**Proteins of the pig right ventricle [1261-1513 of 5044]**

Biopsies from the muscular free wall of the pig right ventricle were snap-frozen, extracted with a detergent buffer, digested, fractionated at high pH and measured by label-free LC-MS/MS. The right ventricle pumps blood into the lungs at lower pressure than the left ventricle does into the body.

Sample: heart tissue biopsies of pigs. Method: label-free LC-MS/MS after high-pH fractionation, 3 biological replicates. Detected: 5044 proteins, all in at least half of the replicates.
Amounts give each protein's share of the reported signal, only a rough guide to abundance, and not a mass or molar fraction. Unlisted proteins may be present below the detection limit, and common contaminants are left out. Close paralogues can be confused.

1261. APOE – apolipoprotein E — 77 ppm
1262. NADK2 – NAD kinase 2, mitochondrial — 77 ppm
1263. ARHGAP1 – Rho GTPase activating protein 1 — 77 ppm
1264. ENSSSCG00000020978 – Uncharacterized protein — 77 ppm
1265. ENSSSCG00000014031 – heterogeneous nuclear ribonucleoprotein A/B — 76 ppm
1266. AHSA1 – Uncharacterized protein — 76 ppm
1267. SARNP – SAP domain containing ribonucleoprotein — 76 ppm
1268. DNAJB4 – DnaJ (Hsp40) homolog, subfamily B, member 4 — 76 ppm
1269. ENSSSCG00000028494 – protein kinase, cAMP-dependent, catalytic, beta — 76 ppm
1270. ATP2B4 – Uncharacterized protein — 76 ppm
1271. MTRF1L – mitochondrial translational release factor 1-like — 76 ppm
1272. HAGH – Uncharacterized protein — 76 ppm
1273. PLIN3 – perilipin 3 — 76 ppm
1274. ENSSSCG00000021677 – Uncharacterized protein — 76 ppm
1275. UFL1 – Sus scrofa E3 UFM1-protein ligase 1 (LOC100153617), mRNA. — 75 ppm
1276. MTX1 – Sus scrofa metaxin 1 (MTX1), nuclear gene encoding mitochondrial protein, mRNA. — 75 ppm
1277. RAB2A – Uncharacterized protein — 75 ppm
1278. UGGT1 – Uncharacterized protein — 75 ppm
1279. FUS — 75 ppm
1280. PPM1A – protein phosphatase, Mg2+/Mn2+ dependent, 1A — 75 ppm
1281. EFHD1 – EF-hand domain family, member D1 — 75 ppm
1282. APEX1 – APEX nuclease (multifunctional DNA repair enzyme) 1 — 75 ppm
1283. THOP1 – thimet oligopeptidase 1 — 75 ppm
1284. SRI – sorcin — 74 ppm
1285. SRRM2 – serine/arginine repetitive matrix 2 — 74 ppm
1286. NAPA – N-ethylmaleimide-sensitive factor attachment protein, alpha — 74 ppm
1287. TRMT112 – tRNA methyltransferase 11-2 homolog (S. cerevisiae) — 74 ppm
1288. TTR – Sus scrofa transthyretin (TTR), mRNA. — 74 ppm
1289. SF3A1 – Splicing factor 3A subunit 1 — 74 ppm
1290. RTCA – RNA 3-terminal phosphate cyclase — 74 ppm
1291. COPS7A — 74 ppm
1292. MRPS26 – mitochondrial ribosomal protein S26 — 74 ppm
1293. SRSF4 – Sus scrofa serine/arginine-rich splicing factor 4 (SRSF4), mRNA. — 74 ppm
1294. ENSSSCG00000007947 – Uncharacterized protein — 73 ppm
1295. TMOD3 – Sus scrofa tropomodulin 3 (ubiquitous) (TMOD3), mRNA. — 73 ppm
1296. PECAM1 – Sus scrofa platelet/endothelial cell adhesion molecule (PECAM1), mRNA. — 73 ppm
1297. ADPRHL2 – ADP-ribosylhydrolase like 2 — 73 ppm
1298. LRG1 – leucine-rich alpha-2-glycoprotein 1 — 73 ppm
1299. ENSSSCG00000016323 – COP9 signalosome subunit 8 — 73 ppm
1300. USP14 — 73 ppm
1301. LIN7C – lin-7 homolog C (C. elegans) — 73 ppm
1302. SNX2 – sorting nexin 2 — 73 ppm
1303. OAS1 – 2-5-oligoadenylate synthetase 1, 40/46kDa — 73 ppm
1304. ENSSSCG00000028728 – ribophorin II — 73 ppm
1305. CAPRIN1 – cell cycle associated protein 1 — 73 ppm
1306. LAMTOR1 – late endosomal/lysosomal adaptor, MAPK and MTOR activator 1 — 72 ppm
1307. PPP1CB – Sus scrofa protein phosphatase 1, catalytic subunit, beta isozyme (PPP1CB), mRNA. — 72 ppm
1308. GOLGB1 – golgin B1 — 72 ppm
1309. SNCG – Uncharacterized protein — 72 ppm
1310. EIF3I – eukaryotic translation initiation factor 3, subunit I — 72 ppm
1311. SNX3 – sorting nexin 3 — 72 ppm
1312. DLG1 – Uncharacterized protein — 72 ppm
1313. FYCO1 – Sus scrofa FYVE and coiled-coil domain containing 1 (FYCO1), mRNA. — 72 ppm
1314. SH3GLB1 – Sus scrofa SH3-domain GRB2-like endophilin B1 (SH3GLB1), mRNA. — 72 ppm
1315. UTRN – Uncharacterized protein — 72 ppm
1316. USP7 – ubiquitin specific peptidase 7 (herpes virus-associated) — 72 ppm
1317. ENSSSCG00000020786 – guanine nucleotide binding protein (G protein), gamma 7 — 71 ppm
1318. HSPA12B – Uncharacterized protein — 71 ppm
1319. PSMA8 – proteasome (prosome, macropain) subunit, alpha type, 8 — 71 ppm
1320. CCDC124 – coiled-coil domain containing 124 — 71 ppm
1321. OXSR1 — 71 ppm
1322. CLPX – caseinolytic mitochondrial matrix peptidase chaperone subunit — 71 ppm
1323. ENSSSCG00000029762 — 71 ppm
1324. RAB6A — 71 ppm
1325. PPP2R5C – protein phosphatase 2, regulatory subunit B, gamma — 71 ppm
1326. CLTB – clathrin, light chain B — 71 ppm
1327. S100A9 – Sus scrofa S100 calcium binding protein A9 (S100A9), mRNA. — 70 ppm
1328. ENSSSCG00000016864 – chromosome 5 open reading frame 51 — 70 ppm
1329. C7 – complement component 7 — 70 ppm
1330. AFDN – myeloid/lymphoid or mixed-lineage leukemia (trithorax homolog, Drosophila) — 70 ppm
1331. VTN – Sus scrofa vitronectin (VTN), mRNA. — 70 ppm
1332. DDAH1 – dimethylarginine dimethylaminohydrolase 1 — 70 ppm
1333. NPEPL1 – Sus scrofa aminopeptidase-like 1 (NPEPL1), mRNA. — 70 ppm
1334. ADCY6 – Uncharacterized protein — 70 ppm
1335. NDUFC1 – Sus scrofa NADH dehydrogenase (ubiquinone) 1, subcomplex unknown, 1, 6kDa (NDUFC1), nuclear gene encoding mitochondrial protein, mRNA. — 70 ppm
1336. MAT2A – Sus scrofa methionine adenosyltransferase II, alpha (MAT2A), mRNA. — 70 ppm
1337. WDR82 – WD repeat domain 82 — 70 ppm
1338. UGDH – UDP-glucose 6-dehydrogenase — 69 ppm
1339. SNX9 – sorting nexin 9 — 69 ppm
1340. NAA15 – N(alpha)-acetyltransferase 15, NatA auxiliary subunit — 69 ppm
1341. HNRNPUL1 – heterogeneous nuclear ribonucleoprotein U-like 1 — 69 ppm
1342. EIF3D – eukaryotic translation initiation factor 3, subunit D — 69 ppm
1343. NAP1L1 – nucleosome assembly protein 1-like 1 — 69 ppm
1344. GOLGA4 – golgin A4 — 69 ppm
1345. ENSSSCG00000025146 – heparan sulfate proteoglycan 2 — 69 ppm
1346. CA4 – carbonic anhydrase IV — 69 ppm
1347. FILIP1 – filamin A interacting protein 1 — 69 ppm
1348. ATP6V1B2 – Uncharacterized protein — 69 ppm
1349. GRB2 – Sus scrofa growth factor receptor-bound protein 2 (GRB2), mRNA. — 69 ppm
1350. PSMD13 – proteasome (prosome, macropain) 26S subunit, non-ATPase, 13 — 69 ppm
1351. NDUFAF4 – NADH dehydrogenase (ubiquinone) complex I, assembly factor 4 — 69 ppm
1352. PRMT5 – Sus scrofa protein arginine methyltransferase 5 (PRMT5), mRNA. — 69 ppm
1353. TXN2 – thioredoxin 2 — 68 ppm
1354. FDXR – NADPH:adrenodoxin oxidoreductase, mitochondrial — 68 ppm
1355. SMTN – smoothelin — 68 ppm
1356. ARPC5 – Sus scrofa actin related protein 2/3 complex, subunit 5, 16kDa (ARPC5), mRNA. — 68 ppm
1357. DNAJC19 – DnaJ (Hsp40) homolog, subfamily C, member 19 — 68 ppm
1358. APIP – APAF1 interacting protein — 68 ppm
1359. ENSSSCG00000013036 – FK506 binding protein 2, 13kDa — 68 ppm
1360. DHX15 – DEAH (Asp-Glu-Ala-His) box helicase 15 — 68 ppm
1361. ARPC4 – actin related protein 2/3 complex, subunit 4, 20kDa — 68 ppm
1362. SQRDL – Sus scrofa sulfide quinone reductase-like (yeast) (SQRDL), nuclear gene encoding mitochondrial protein, mRNA. — 68 ppm
1363. MPI – mannose phosphate isomerase — 68 ppm
1364. ENSSSCG00000029384 – Uncharacterized protein — 68 ppm
1365. AARS2 – alanyl-tRNA synthetase 2, mitochondrial — 68 ppm
1366. RCN3 – reticulocalbin 3, EF-hand calcium binding domain — 68 ppm
1367. neurolysin – Uncharacterized protein — 67 ppm
1368. MLEC – malectin — 67 ppm
1369. MFAP5 – microfibrillar associated protein 5 — 67 ppm
1370. NASP – nuclear autoantigenic sperm protein (histone-binding) — 67 ppm
1371. SNTB2 – syntrophin, beta 2 (dystrophin-associated protein A1, 59kDa, basic component 2) — 67 ppm
1372. MAPRE1 – Sus scrofa microtubule-associated protein, RP/EB family, member 1 (MAPRE1), mRNA. — 67 ppm
1373. ENSSSCG00000029007 – Uncharacterized protein — 66 ppm
1374. ENSSSCG00000022795 – Uncharacterized protein — 66 ppm
1375. MBF1 – Multiprotein bridging factor 1 — 66 ppm
1376. ENSSSCG00000007307 – Sus scrofa nitrogen fixation 1-like protein (LOC100156145), mRNA. — 66 ppm
1377. NUDT9 – nudix (nucleoside diphosphate linked moiety X)-type motif 9 — 66 ppm
1378. ENSSSCG00000011955 – PEST proteolytic signal containing nuclear protein — 66 ppm
1379. ILVBL – ilvB (bacterial acetolactate synthase)-like — 66 ppm
1380. ENSSSCG00000026668 – histone cluster 1, H2bg — 66 ppm
1381. AMACR – alpha-methylacyl-CoA racemase — 66 ppm
1382. JPH1 – junctophilin 1 — 66 ppm
1383. MRPL2 – mitochondrial ribosomal protein L2 — 66 ppm
1384. ENSSSCG00000016509 – Uncharacterized protein — 66 ppm
1385. GLG1 – golgi glycoprotein 1 — 66 ppm
1386. ENSSSCG00000002956 – proteasome (prosome, macropain) 26S subunit, non-ATPase, 8 — 66 ppm
1387. PANK4 – pantothenate kinase 4 — 66 ppm
1388. SERPING1 – Sus scrofa serpin peptidase inhibitor, clade G (C1 inhibitor), member 1 (SERPING1), mRNA. — 66 ppm
1389. OTUB1 – Sus scrofa OTU domain, ubiquitin aldehyde binding 1 (OTUB1), mRNA. — 66 ppm
1390. PGM2 – Uncharacterized protein — 65 ppm
1391. ENSSSCG00000011077 – methionine sulfoxide reductase B2 — 65 ppm
1392. BUB3 – BUB3 mitotic checkpoint protein — 65 ppm
1393. WDR92 – Uncharacterized protein — 65 ppm
1394. ENSSSCG00000030422 – prefoldin subunit 1 — 65 ppm
1395. NDUFAF6 – NADH dehydrogenase (ubiquinone) complex I, assembly factor 6 — 65 ppm
1396. DYNC1LI1 – dynein, cytoplasmic 1, light intermediate chain 1 — 65 ppm
1397. ENSSSCG00000012166 – spermine synthase — 65 ppm
1398. SF3B2 – splicing factor 3b, subunit 2, 145kDa — 65 ppm
1399. ATOX1 – antioxidant 1 copper chaperone — 65 ppm
1400. ELAVL1 – Sus scrofa ELAV (embryonic lethal, abnormal vision, Drosophila)-like 1 (Hu antigen R) (ELAVL1), mRNA. — 65 ppm
1401. RARS – Sus scrofa arginyl-tRNA synthetase (RARS), mRNA. — 64 ppm
1402. ERC1 – Uncharacterized protein — 64 ppm
1403. RBBP7 – retinoblastoma binding protein 7 — 64 ppm
1404. ENSSSCG00000028655 – RAB18, member RAS oncogene family — 64 ppm
1405. PRPS1 — 64 ppm
1406. COQ10B – coenzyme Q10 homolog B (S. cerevisiae) — 64 ppm
1407. MRPL38 – mitochondrial ribosomal protein L38 — 64 ppm
1408. FASN – Sus scrofa fatty acid synthase (FASN), mRNA. — 64 ppm
1409. EPHX2 – epoxide hydrolase 2, cytoplasmic — 64 ppm
1410. MBNL1 – muscleblind-like splicing regulator 1 — 64 ppm
1411. SMARCC2 – Uncharacterized protein — 63 ppm
1412. RAB2B – RAB2B, member RAS oncogene family — 63 ppm
1413. INPPL1 – inositol polyphosphate phosphatase-like 1 — 63 ppm
1414. ASPN – Sus scrofa asporin (ASPN), mRNA. — 63 ppm
1415. SF3B1 – splicing factor 3b, subunit 1, 155kDa — 63 ppm
1416. PRUNE1 – prune exopolyphosphatase — 63 ppm
1417. SYNPO2L – synaptopodin 2-like — 63 ppm
1418. SH3KBP1 – SH3-domain kinase binding protein 1 — 63 ppm
1419. ENSSSCG00000002780 – tubulin polymerization-promoting protein family member 3 — 63 ppm
1420. ENSSSCG00000014850 – signal peptidase complex subunit 2 homolog (S. cerevisiae) — 62 ppm
1421. ENSSSCG00000028008 – vesicle-associated membrane protein 3 — 62 ppm
1422. STARD7 – StAR-related lipid transfer (START) domain containing 7 — 62 ppm
1423. OSBPL11 – oxysterol binding protein-like 11 — 62 ppm
1424. PSMD1 – Uncharacterized protein — 62 ppm
1425. ENSSSCG00000022599 – Uncharacterized protein — 62 ppm
1426. MRPS35 – mitochondrial ribosomal protein S35 — 62 ppm
1427. LNPK — 62 ppm
1428. EIF4E – Uncharacterized protein — 62 ppm
1429. CNN3 – Uncharacterized protein — 62 ppm
1430. PRKAA2 – 5-AMP-activated protein kinase catalytic subunit alpha-2 — 61 ppm
1431. FCN2 – Sus scrofa ficolin (collagen/fibrinogen domain containing lectin) 2 (hucolin) (FCN2), mRNA. — 61 ppm
1432. RPS26 – 40S ribosomal protein S26 — 61 ppm
1433. MIA3 – melanoma inhibitory activity family, member 3 — 61 ppm
1434. PXDN – Uncharacterized protein — 61 ppm
1435. VPS4A – Sus scrofa vacuolar protein sorting 4 homolog A (S. cerevisiae) (VPS4A), mRNA. — 61 ppm
1436. ROCK1 – Rho-associated, coiled-coil containing protein kinase 1 — 61 ppm
1437. GTF2I – general transcription factor IIi — 61 ppm
1438. TSFM – Ts translation elongation factor, mitochondrial — 61 ppm
1439. VLDLR – Sus scrofa very low density lipoprotein receptor (VLDLR), mRNA. — 61 ppm
1440. SNX12 – sorting nexin 12 — 61 ppm
1441. SNRPA – Sus scrofa small nuclear ribonucleoprotein polypeptide A (SNRPA), mRNA. — 61 ppm
1442. ENSSSCG00000021493 – Serine hydroxymethyltransferase — 61 ppm
1443. SRRT – serrate, RNA effector molecule — 61 ppm
1444. ENSSSCG00000028656 — 61 ppm
1445. EFTUD2 – elongation factor Tu GTP binding domain containing 2 — 61 ppm
1446. SF1 – splicing factor 1 — 61 ppm
1447. SUMO2 – Small ubiquitin-related modifier 2 — 61 ppm
1448. CNP – 2,3-cyclic nucleotide 3 phosphodiesterase — 60 ppm
1449. TBRG4 – Sus scrofa cell cycle progression 2 protein (CPR2), mRNA. — 60 ppm
1450. COASY – Sus scrofa CoA synthase (COASY), nuclear gene encoding mitochondrial protein, mRNA. — 60 ppm
1451. PAPSS2 – 3-phosphoadenosine 5-phosphosulfate synthase 2 — 60 ppm
1452. ENSSSCG00000021391 – Gamma-synuclein — 60 ppm
1453. PRRC2C – proline-rich coiled-coil 2C — 60 ppm
1454. MRPS34 – mitochondrial ribosomal protein S34 — 60 ppm
1455. MAPK14 – mitogen-activated protein kinase 14 — 60 ppm
1456. DCTN3 – Dynactin subunit 3 — 60 ppm
1457. CSPG4 – Uncharacterized protein — 60 ppm
1458. RAB14 – RAB14, member RAS oncogene family — 60 ppm
1459. CKAP5 – cytoskeleton associated protein 5 — 60 ppm
1460. ENSSSCG00000003793 – leucine rich repeat containing 7 — 60 ppm, detected in 2 of 3
1461. ARPC5L – actin related protein 2/3 complex, subunit 5-like — 60 ppm
1462. IDE – insulin-degrading enzyme — 60 ppm
1463. LXN – latexin — 59 ppm
1464. PTCD3 – pentatricopeptide repeat domain 3 — 59 ppm
1465. UBA3 – ubiquitin-like modifier activating enzyme 3 — 59 ppm
1466. BTF3 – basic transcription factor 3 — 59 ppm
1467. NARS – asparaginyl-tRNA synthetase — 59 ppm
1468. PPOX – Orexin — 59 ppm
1469. SNX1 – Uncharacterized protein — 59 ppm
1470. ENSSSCG00000021595 – Ras-related associated with diabetes — 59 ppm
1471. ENSSSCG00000007738 – Uncharacterized protein — 59 ppm
1472. GPHN – gephyrin — 59 ppm
1473. PITPNA – Uncharacterized protein — 59 ppm
1474. CMPK2 – cytidine monophosphate (UMP-CMP) kinase 2, mitochondrial — 59 ppm
1475. CHP1 – calcineurin-like EF-hand protein 1 — 59 ppm
1476. STK38L – Uncharacterized protein — 59 ppm
1477. ERH – Sus scrofa enhancer of rudimentary homolog (Drosophila) (ERH), mRNA. — 59 ppm
1478. CDNF – cerebral dopamine neurotrophic factor — 58 ppm
1479. SGTA – small glutamine-rich tetratricopeptide repeat (TPR)-containing, alpha — 58 ppm
1480. GCN1 – GCN1 general control of amino-acid synthesis 1-like 1 (yeast) — 58 ppm
1481. LCLAT1 – Sus scrofa lysocardiolipin acyltransferase 1 (LCLAT1), mRNA. — 58 ppm
1482. ENSSSCG00000026263 – Uncharacterized protein — 58 ppm
1483. ENSSSCG00000028634 – Uncharacterized protein — 58 ppm
1484. NUCB2 – nucleobindin 2 — 58 ppm
1485. DIABLO – Sus scrofa diablo, IAP-binding mitochondrial protein (DIABLO), nuclear gene encoding mitochondrial protein, mRNA. — 58 ppm
1486. XPO1 – exportin 1 — 58 ppm
1487. ENSSSCG00000016330 – Uncharacterized protein — 58 ppm
1488. TIMM8B – translocase of inner mitochondrial membrane 8 homolog B (yeast) — 58 ppm
1489. SDR39U1 – short chain dehydrogenase/reductase family 39U, member 1 — 58 ppm
1490. LRRFIP2 – leucine rich repeat (in FLII) interacting protein 2 — 58 ppm
1491. ENSSSCG00000023194 – Uncharacterized protein — 57 ppm
1492. OPLAH — 57 ppm
1493. L2HGDH – L-2-hydroxyglutarate dehydrogenase — 57 ppm
1494. SH3GLB2 – SH3-domain GRB2-like endophilin B2 — 57 ppm
1495. TXNDC12 – thioredoxin domain containing 12 (endoplasmic reticulum) — 57 ppm
1496. MAPKAPK2 — 57 ppm
1497. ENSSSCG00000025065 – Uncharacterized protein — 57 ppm
1498. PDK2 – pyruvate dehydrogenase kinase, isozyme 2 — 57 ppm
1499. PPP2R5A – protein phosphatase 2, regulatory subunit B, alpha — 57 ppm
1500. MTA2 – metastasis associated 1 family, member 2 — 57 ppm
1501. ISCA2 – iron-sulfur cluster assembly 2 — 57 ppm
1502. CTSZ – Sus scrofa cathepsin Z (CTSZ), mRNA. — 57 ppm
1503. DNAJC11 – DnaJ (Hsp40) homolog, subfamily C, member 11 — 57 ppm
1504. ENSSSCG00000017239 – ribosomal protein L38 — 56 ppm
1505. ENSSSCG00000013994 – obscurin, cytoskeletal calmodulin and titin-interacting RhoGEF — 56 ppm
1506. TANC1 — 56 ppm
1507. ENSSSCG00000024863 – Uncharacterized protein — 56 ppm
1508. C4BPA – complement component 4 binding protein, alpha — 56 ppm
1509. AFM – afamin — 56 ppm
1510. SMC3 – structural maintenance of chromosomes 3 — 56 ppm
1511. C2H11orf58 – chromosome 11 open reading frame 58 — 56 ppm
1512. RHEB – Ras homolog enriched in brain — 56 ppm
1513. MX2 – interferon-induced GTP-binding protein Mx2 — 56 ppm